## aub (Protein aubergine) in Drosophila melanogaster

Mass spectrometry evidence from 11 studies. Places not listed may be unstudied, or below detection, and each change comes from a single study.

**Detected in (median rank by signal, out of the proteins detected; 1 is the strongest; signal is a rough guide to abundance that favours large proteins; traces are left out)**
testis — rank 880 of 5700 (1 study)
embryo — rank 760 of 1600 (1 study)
preblastoderm embryo extract — rank 1300 of 2500 (1 study)
whole body — rank 1900 of 3100 (1 study)

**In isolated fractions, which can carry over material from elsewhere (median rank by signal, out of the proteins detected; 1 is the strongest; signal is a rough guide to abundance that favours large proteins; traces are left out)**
embryo, nucleus — rank 750 of 3600 (1 study)
S2 cells, lipid droplets — rank 1100 of 4100 (1 study)

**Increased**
Virilizer knockdown vs lacZ control knockdown, in Drosophila S2R+ cells: 1.6-fold (n=4)

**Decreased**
Lsp2 knockdown vs control, in Drosophila melanogaster prepupae: 2.6-fold (n=6)

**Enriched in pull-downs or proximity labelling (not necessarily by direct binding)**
GFP-Aub pull-down vs GFP alone, in anti-GFP pull-downs from 0-2 h Drosophila melanogaster embryos expressing cytoplasmic GFP: 180-fold (n=4)
GFP-Aub pull-down in oskar mutant embryos vs GFP alone, in anti-GFP pull-downs from 0-2 h Drosophila melanogaster embryos expressing cytoplasmic GFP: 240-fold (n=4)
Armi wild-type IP vs control IP, in immunoprecipitates from DTME-crosslinked ovaries of Drosophila melanogaster: 2.4-fold (n=3)
Armi KA mutant IP vs control IP, in immunoprecipitates from DTME-crosslinked ovaries of Drosophila melanogaster: 2.2-fold (n=3)
UV crosslinked vs non-crosslinked, in oligo-dT polyA+ RNA pull-downs from Drosophila S2 cells: 10-fold (n=3)
formaldehyde crosslinked vs non-crosslinked, in oligo-dT polyA+ RNA pull-downs from Drosophila S2 cells: 12-fold (n=3)